# ADSS1 (Adenylosuccinate synthetase isozyme 1), Homo sapiens

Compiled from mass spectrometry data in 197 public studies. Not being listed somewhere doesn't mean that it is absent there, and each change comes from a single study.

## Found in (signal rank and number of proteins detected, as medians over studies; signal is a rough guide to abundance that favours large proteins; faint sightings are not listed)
• soleus muscle	rank 240 of 4700 (2 studies, 130 to 340)
• articular chondrocytes	rank 300 of 7200 (1 study)
• cartilage chondrocytes	rank 250 of 3100 (1 study)
• skeletal muscle	rank 210 of 2100 (17 studies, middle half 190 to 270)
• type 2 skeletal muscle fibers	rank 200 of 1900 (1 study)
• muscle-tendon tissue	rank 300 of 3000 (1 study)
• skeletal muscle fibers	rank 270 of 2300 (6 studies, 130 to 840)
• type 1 skeletal muscle fibers	rank 250 of 1900 (1 study)
• right ventricle myocardium	rank 350 of 2600 (1 study)
• left ventricle	rank 540 of 5000 (5 studies, 460 to 650)
• left ventricle myocardium	rank 400 of 2700 (2 studies, 250 to 560)
• cartilage	rank 220 of 620 (1 study)
• heart left ventricle	rank 610 of 3100 (5 studies, 470 to 960)
• right atrium	rank 800 of 5200 (2 studies, 730 to 860)
• right atrial appendage	rank 790 of 3900 (1 study)
• left atrium	rank 930 of 5300 (1 study)
• intervertebral disc	rank 520 of 1400 (1 study)
• stem cell-derived cardiomyocyte aggregates	rank 960 of 4000 (1 study)
• heart	rank 830 of 2800 (5 studies, 570 to 1100)
• infrarenal aorta	rank 850 of 2300 (1 study)
• myocardium	rank 1000 of 2800 (1 study)
• kidney tubulointerstitium	rank 1700 of 6800 (1 study)
• carotid atherosclerotic plaque	rank 1400 of 4400 (1 study)
• interventricular septum	rank 1600 of 5400 (1 study)
• hepatocyte spheroids	rank 1300 of 3100 (2 studies, 1000 to 1500)
• retinal pigment epithelium	rank 2100 of 7100 (1 study)
• cervical squamous cell carcinoma cells	rank 2000 of 6300 (1 study)
• kidney	rank 1600 of 4200 (4 studies, 1300 to 2200)
• metastatic pancreatic ductal adenocarcinoma tumor	rank 2100 of 7000 (1 study)
• cardiac microtissue	rank 1500 of 3300 (1 study)
• pancreatic neuroendocrine neoplasm	rank 2200 of 7000 (1 study)
• UPMM2 cells	rank 1500 of 3000 (1 study)
• kidney cortex	rank 1900 of 4600 (2 studies, 1800 to 1900)
• kidney tubules	rank 2000 of 5000 (1 study)
• cardiac organoids	rank 2000 of 5200 (2 studies, 1400 to 2700)
• iPSC-derived retinal pigment epithelium	rank 2500 of 7600 (1 study)
• MCF10A cells	rank 2100 of 5200 (2 studies, 1900 to 2300)
• anus	rank 1500 of 2600 (1 study)
• hepatocytes	rank 1900 of 3800 (6 studies, 410 to 3200)
• primary hepatocytes	rank 2100 of 4900 (3 studies, 880 to 3000)
• thoracic aorta	rank 2600 of 6800 (1 study)
• carotid artery	rank 1400 of 2200 (1 study)
• cerebral organoids	rank 2500 of 6500 (2 studies, 2400 to 2600)
• midbrain organoids	rank 2500 of 6300 (1 study)
• liver	rank 2200 of 4800 (17 studies, middle half 1600 to 2700)
• HepaRG cells	rank 1600 of 2400 (1 study)
• prostate tumor orthograft (Homo sapiens with Mus musculus)	rank 1800 of 3000 (1 study)
• femoral artery	rank 2000 of 3600 (1 study)
• breast tumor	rank 2500 of 4100 (1 study)
• iPSC-derived macrophages	rank 2900 of 5300 (1 study)
• head and neck squamous cell carcinoma tumor	rank 3800 of 9200 (1 study)
• liver spheroids	rank 3100 of 5900 (1 study)
• iPSC-derived cardiomyocytes	rank 3800 of 8500 (2 studies, 3600 to 3900)
• QH cells	rank 2400 of 3500 (1 study)
• synovial membrane	rank 3400 of 7000 (1 study)
• substantia nigra	rank 3000 of 5200 (1 study)
• subcutaneous adipose tissue	rank 2600 of 3900 (1 study)
• white matter	rank 2500 of 3600 (1 study)
• urothelial cells	rank 3700 of 7500 (1 study)
• prostate cancer cells	rank 4300 of 9600 (1 study)
• urothelial cells (Homo sapiens with BK polyomavirus)	rank 3800 of 7500 (1 study)
• 22Rv1 cells	rank 3200 of 5600 (6 studies, 1900 to 4000)
• lung	rank 4300 of 9800 (2 studies, 2500 to 6100)
• breast	rank 3800 of 7300 (1 study)
• blood neutrophils	rank 3000 of 4400 (2 studies)
• MIA PaCa-2 cells	rank 4400 of 8600 (1 study)
• HCT116 cells	rank 3900 of 6900 (2 studies, 3800 to 4100)
• skin organoid epidermis	rank 4000 of 7100 (1 study)
• HEK293T cells	rank 4300 of 8100 (1 study)
• iPSC-derived neurons	rank 4200 of 7500 (4 studies, 3800 to 4500)
• choroid plexus organoids	rank 3900 of 6300 (1 study)
• MCF7 cells	rank 4300 of 7700 (8 studies, middle half 3700 to 4900)
• H1299 cells	rank 4300 of 7500 (2 studies, 3600 to 4900)
• liver metastasis	rank 4200 of 7000 (1 study)
• fibroblasts (Homo sapiens with Murine respirovirus)	rank 4400 of 7300 (1 study)
• mammary xenograft tumor (Homo sapiens with Mus musculus)	rank 4800 of 8300 (1 study)
• medulloblastoma	rank 4500 of 7200 (1 study)
• 2-cell embryo	rank 4200 of 6100 (1 study)
• placenta barrier model	rank 4500 of 7000 (1 study)
• A549 cells	rank 4700 of 7400 (3 studies, 3500 to 4800)
• fibroblasts	rank 4600 of 7300 (1 study)
• hESC-derived organoids	rank 4600 of 7200 (1 study)
• TT cells	rank 4900 of 8100 (1 study)
• ARPE-19 cells	rank 5000 of 8300 (1 study)
• SW480 cells	rank 5200 of 8500 (1 study)
• induced pluripotent stem cells	rank 5600 of 9600 (3 studies, 5000 to 6500)
• lentoid bodies	rank 5400 of 8700 (1 study)
• NCI-H2030 cells	rank 5100 of 7900 (1 study)
• NCI-H660 cells	rank 5700 of 9500 (1 study)
• SW1463 cells	rank 5400 of 8600 (1 study)
• Merkel cell carcinoma xenograft tumor (Homo sapiens with Mus musculus)	rank 6200 of 11000 (1 study)
• PSN1 cells	rank 6100 of 8900 (1 study)
• embryoid bodies	rank 6400 of 9500 (1 study)
• PC-3 cells	rank 6200 of 9000 (1 study)

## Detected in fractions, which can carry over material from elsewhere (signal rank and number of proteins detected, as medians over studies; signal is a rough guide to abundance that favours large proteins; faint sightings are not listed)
• Man-13 embryonic stem cells, culture medium	rank 290 of 2300 (1 study)
• skeletal muscle, mitochondria-enriched fraction	rank 260 of 1100 (1 study)

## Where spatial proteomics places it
• cytosol	SGBS adipocytes, SGBS preadipocytes
• nucleus (UniProt gives cytoplasm)	THP-1 cells

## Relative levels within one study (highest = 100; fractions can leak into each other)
• haematopoietic and lymphoid cancer cell lines 100, biliary tract cancer cell lines 74, thyroid cancer cells 68, skin cancer cell lines 67, down to urinary tract cancer cells 29
• HCC1187 cells 100, MCF7 cells 38, LCC2 cells 30, HCC1937 cells 28, down to HCC1569 cells 15
• HCC1143 cells 100, MCF7 cells 83, MDA-MB-157 cells 65, HCC38 cells 59, down to BT-20 cells 27
• HCC1937 cells 100, MDA-MB-453 cells 24, BT-549 cells 20, MDA-MB-468 cells 20, down to HCC1599 cells 16
• LC4-1 cells 100, P30-OHKUBO cells 76, Kasumi-9 cells 74, COG-LL-402h cells 71, down to RPMI-8402 cells 2
• adipocytes 100
• SNU-182 cells 100, HepG2 cells 9, PH5CH hepatocytes 2
• MCF7 cells 100, NCI-H2030 cells 44, K562 cells 20, A431 cells 8
• SNU-182 cells 100, HepG2 cells 9, PH5CH cells 2

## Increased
• human 22Rv1 prostate cancer cells vs human RWPE-1 benign prostate epithelial cells; 22Rv1 prostate cancer cells vs benign RWPE-1 cells, both in MEM: 2.8× (n=3)
• adipocytes differentiated in culture from stromal vascular fraction cells of human subcutaneous adipose tissue; rosiglitazone vs solvent control: 2.3× (n=7)
• embryoid bodies differentiated from human H9 embryonic stem cells vs human H9 embryonic stem cells; embryoid body differentiation vs undifferentiated stem cells: 1.3× (n=3)
• differentiated human HepaRG hepatocyte-like cells; high-dose deoxynivalenol vs DMSO vehicle: 1.6× (n=4)
• human HL-60 acute myeloid leukemia cells; venetoclax-azacitidine resistant subline vs parental: 1.8× (n=4)
• proliferative early-passage human IMR90 lung fibroblasts; Inflachromene (5 days) vs untreated: quantified only in Inflachromene (n=3)
• human iPSC-derived NGN2-induced glial-free excitatory neurons (igNeurons) differentiated from iPSCs; 9 days of differentiation vs undifferentiated iPSCs: 3.5× (n=3)
• human iPSC-derived NGN2-induced glial-free excitatory neurons (igNeurons) differentiated from iPSCs; day 40 neurons vs undifferentiated iPSCs: 11× (n=3)
• human iPSC-derived cells carrying doxycycline-inducible NGN2, cultured feeder-free; day 14 of neuronal induction vs undifferentiated iPSCs: quantified only in Day 14 neurons (n=3)
• human induced pluripotent stem cells 201B7 vs human dermal fibroblasts HDF1388 in culture; iPSC 201B7 vs parental dermal fibroblasts: quantified only in iPSC (n=3)
• human iPSC-derived cardiomyocytes; day 60 vs day 5 of maturation, wild type: 11× (n=3)
• human iPSC-derived cardiomyocytes; day 60 vs day 5 of maturation, cTnC D65A mutant: 5.4× (n=3)
• human KOLF2.1J iPSCs differentiated into neurons in culture; day 7 of neuronal differentiation vs undifferentiated iPSCs: 3.1× (n=5)
• human KOLF2.1J iPSCs differentiated into neurons in culture; day 10 of neuronal differentiation vs undifferentiated iPSCs: 1.9× (n=5)
• human KOLF2.1J iPSCs differentiated into neurons in culture; day 14 of neuronal differentiation vs undifferentiated iPSCs: 2.4× (n=5)
• human KOLF2.1J iPSCs differentiated into neurons in culture; day 21 of neuronal differentiation vs undifferentiated iPSCs: 3.1× (n=5)
• human KOLF2.1J iPSCs differentiated into neurons in culture; day 28 of neuronal differentiation vs undifferentiated iPSCs: 4.1× (n=5)
• primary human myotubes differentiated in culture from skeletal muscle myoblasts in serum-free medium; day 10 vs day 1 of differentiation, with IGF1: quantified only in +IGF1 day 10 (n=4)
• human NCI-H1944 lung adenocarcinoma cells; IFN-γ (48 h) vs no IFN-γ, both with negative control siRNA: 1.4× (n=3)
• human NCI-H1944 lung adenocarcinoma cells; IFN-γ (24 h) vs no IFN-γ, both with PTP4A1 siRNA: 1.3× (n=3)
• human OMM2.5 uveal melanoma cells expressing Cas9 with a doxycycline-inducible CDS2 sgRNA; doxycycline-induced CDS2 knockout vs DMSO vehicle: 1.4× (n=3)
• human epithelial ovarian cancer cells; re-adherent cells vs spheroids: 1.4× (n=3)
• human PANC-1 pancreatic cancer cells; RMC-7977 (24 h) vs DMSO: 1.8× (n=3)
• human PANC-1 pancreatic cancer cells; RMC-7977 (168 h) vs DMSO: 3× (n=3)
• in vitro differentiated human SGBS adipocytes; rosiglitazone vs DMSO (8 days): 1.6× (n=3)
• human SH-SY5Y neuroblastoma cells; differentiation for 10 days vs undifferentiated, wild type: 2× (n=3)
• human VCaP prostate cancer cells after 2 days in hormone-deprived medium; 1 nM R1881 for 28 h vs DMSO: 1.8× (n=3)
• human WaGa Merkel cell carcinoma cells; TA shRNA knockdown vs no knockdown, both with doxycycline for 9 days: 2× (n=3)

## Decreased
• H9 human embryonic stem cells differentiating into induced neurons by NGN2 induction; day 2 vs day 0 of neuronal differentiation: 1.3× (n=2)
• H9 human embryonic stem cells differentiating into induced neurons by NGN2 induction; day 4 vs day 0 of neuronal differentiation: 1.6× (n=2)
• H9 human embryonic stem cells differentiating into induced neurons by NGN2 induction; day 6 vs day 0 of neuronal differentiation: 1.6× (n=2)
• H9 human embryonic stem cells differentiating into induced neurons by NGN2 induction; day 8 vs day 0 of neuronal differentiation: 1.6× (n=2); this study has 2 more such comparisons
• infrarenal abdominal aorta tissue from human adults; aneurysm tissue without thrombus vs control aorta: 18× (n=5)
• human induced pluripotent stem cells differentiated into keratinocytes in culture; day 17 of differentiation vs day 0: 1.7× (n=5)
• human Ff-I01 iPSCs differentiated into hepatocyte-like cells in 2D culture; day 4 of differentiation vs day 0 iPSCs: 1.8× (n=2)
• human Ff-I01 iPSCs differentiated into hepatocyte-like cells in 2D culture; day 7 of differentiation vs day 0 iPSCs: 4.3× (n=3)
• human Ff-I01 iPSCs differentiated into hepatocyte-like cells in 2D culture; day 9 of differentiation vs day 0 iPSCs: 3.8× (n=3)
• human Ff-I01 iPSCs differentiated into hepatocyte-like cells in 2D culture; day 11 of differentiation vs day 0 iPSCs: 4.1× (n=3); this study has 3 more such comparisons
• liver tissue from patients with hepatocellular carcinoma; hepatocellular carcinoma tumor vs adjacent non-tumor tissue: 6.6× (n=124)
• formalin-fixed paraffin-embedded liver tissue from patients with hepatocellular carcinoma; lymphocyte-rich hepatocellular carcinoma vs adjacent normal tissue: 2.2× (n=13)
• immune cell-depleted cell pellets (tumor, hepatocyte and stromal cells) from liver tissue of patients with hepatocellular carcinoma; hepatocellular carcinoma tumor vs adjacent non-tumorous liver: 6.3× (n=29)
• liver tissue of adults; autoimmune hepatitis vs metabolic dysfunction-associated steatotic liver disease: 1.8× (n=15)
• early-stage non-small cell lung cancer tumours; squamous cell carcinoma vs adenocarcinoma: 1.5× (n=32)
• cytosolic fraction of human MB135 myoblasts with inducible PABPN1 Ala16; doxycycline-induced expanded PABPN1 (Ala16) vs vehicle: 1.6× (n=3)
• human MCF7 breast cancer cells; tamoxifen-resistant (TAMR) vs parental, both serum-starved and unstimulated: quantified only in parental 0 min (n=3)
• human MCF7 breast cancer cells; tamoxifen-resistant (TAMR) cells with 4-hydroxytamoxifen vs parental cells in normal medium: 2.8× (n=3)
• human PANC-1 pancreatic cancer cells; PRLX-93936 (500 nM, 10 h) vs DMSO: 1.6× (n=3)
• human induced pluripotent stem cell-derived retinal pigment epithelium monolayers; 48 h after enzymatic dissociation vs undissociated monolayer: 1.6× (n=3)
• right ventricular myocardium of human hearts; HFrEF without right ventricular dysfunction vs non-failing donor hearts: 1.8× (n=10)
• right ventricular myocardium of human hearts; HFrEF with right ventricular dysfunction vs non-failing donor hearts: 2.2× (n=10)

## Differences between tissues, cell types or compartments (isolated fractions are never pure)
• Homo sapiens; primary adipocytes vs stromal vascular fraction: quantified only in Primary adipocytes (n=7)
• Homo sapiens CD4+ T cells; nucleus vs cytosol, resting cells: 2.6× lower (n=3)
• Homo sapiens CD4+ T cells; membrane/organelle fraction vs cytosol, resting cells: 1.7× lower (n=3)
• laser-microdissected epithelial cells from human fallopian tube lesions and high-grade serous carcinoma; FOXJ1-positive vs FOXJ1-negative epithelium: 3.3× higher (n=25)
• human neural stem cells; nucleus vs cytosol: 1.8× lower (n=4)